Title: GSA1 (Glutamate-1-semialdehyde 2,1-aminomutase 1, chloroplastic), Arabidopsis thaliana [P42799]

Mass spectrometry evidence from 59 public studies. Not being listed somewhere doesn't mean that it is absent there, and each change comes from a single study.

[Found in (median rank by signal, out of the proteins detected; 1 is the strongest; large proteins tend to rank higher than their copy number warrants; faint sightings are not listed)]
seedling (Arabidopsis thaliana with Actinacidiphila bryophytorum); rank 160 of 2400 (1 study)
seedling (Arabidopsis thaliana with Actinacidiphila cocklensis); rank 170 of 2400 (1 study)
seed; rank 730 of 7800 (1 study)
shoot; rank 560 of 4100 (6 studies, 87 to 2300)
seedling; rank 590 of 3800 (17 studies, middle half 250 to 770)
rosette; rank 580 of 3100 (4 studies, 230 to 1100)
leaf; rank 480 of 2100 (15 studies, middle half 390 to 520)
whole plant; rank 860 of 4600 (5 studies, 200 to 1700)
leaf epidermis (Arabidopsis thaliana with Fusarium graminearum); rank 770 of 3600 (1 study)
leaf epidermis; rank 960 of 3700 (1 study)
cultured cells; rank 1100 of 3500 (3 studies, 1000 to 2700)
root; rank 1400 of 4700 (6 studies, 550 to 4500)
cell suspension culture; rank 1600 of 4800 (1 study)
dry seed; rank 1800 of 2800 (1 study)

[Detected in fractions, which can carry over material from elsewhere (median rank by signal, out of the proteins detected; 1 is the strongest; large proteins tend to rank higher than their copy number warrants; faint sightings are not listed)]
hypocotyl, cytosol; rank 250 of 2900 (1 study)
leaf, soluble fraction; rank 270 of 2000 (2 studies, 130 to 400)

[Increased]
YFP-AFP2 overexpression vs dwa1 dwa2 double mutant, both in dwa1 dwa2 background, in dry seeds of Arabidopsis thaliana: 2.1-fold (n=3)
48 h vs 26 h after imbibition, in seeds of Arabidopsis thaliana Col-0: 2.6-fold (n=3)
72 h vs 48 h after imbibition, in seeds of Arabidopsis thaliana Col-0: 1.9-fold (n=3)
24 h white light vs 0 h (etiolated), in whole seedlings of Arabidopsis thaliana Col-0 grown 3 days in the dark: 2.8-fold (n=3)
48 h white light vs 0 h (etiolated), in whole seedlings of Arabidopsis thaliana Col-0 grown 3 days in the dark: 3.5-fold (n=3)
72 h white light vs 0 h (etiolated), in whole seedlings of Arabidopsis thaliana Col-0 grown 3 days in the dark: 3.6-fold (n=3)
96 h white light vs 0 h (etiolated), in whole seedlings of Arabidopsis thaliana Col-0 grown 3 days in the dark: 3.7-fold (n=3)
light-grown vs dark-grown, in Arabidopsis thaliana cell suspension cultures: 1.6-fold (n=4)

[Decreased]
phosphate vs phosphate-starved, in Arabidopsis thaliana suspension cell cultures: 2.3-fold (n=4)
combined high light and chilling stress (72 h) vs control conditions, in Col-0, in rosette leaves of Arabidopsis thaliana Col-0 plants: 1.9-fold (n=3)
lincomycin vs untreated, in Col-0, in 6-day-old Arabidopsis thaliana Col-0 seedlings: 3.1-fold (n=3)
lincomycin vs untreated, in gun1-102 mutant, in 6-day-old Arabidopsis thaliana gun1-102 mutant seedlings: 3.2-fold (n=3)
carbon starvation vs control with carbon, in atg5 knockout, in Arabidopsis thaliana plants: 1.9-fold (n=4)
nitrogen starvation vs control with nitrogen, in atg5 knockout, in Arabidopsis thaliana plants: 2.5-fold (n=4)
nitrogen starvation vs control with nitrogen, in atg7 knockout, in Arabidopsis thaliana plants: 2.4-fold (n=4)
carbon starvation vs control with carbon, in atg8 nine-gene mutant, in Arabidopsis thaliana plants: 1.6-fold (n=4)
nitrogen starvation vs control with nitrogen, in atg8 nine-gene mutant, in Arabidopsis thaliana plants: 2.3-fold (n=4)

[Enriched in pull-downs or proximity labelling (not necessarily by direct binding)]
SAG101-YFP pull-down vs YFP alone, in GFP-trap pull-downs from rosette leaves of Arabidopsis thaliana 6 h after Pf0-1 avrRps4 infiltration: 2.2-fold (n=4)
TurboID-ROP6 pull-down vs TurboID-YFP alone, both mock-treated, in streptavidin pull-downs from 7-day-old Arabidopsis thaliana seedlings expressing TurboID-Venus-ROP6 vs streptavidin pull-downs from 7-day-old Arabidopsis thaliana seedlings expressing TurboID-YFP: 6.3-fold (n=3)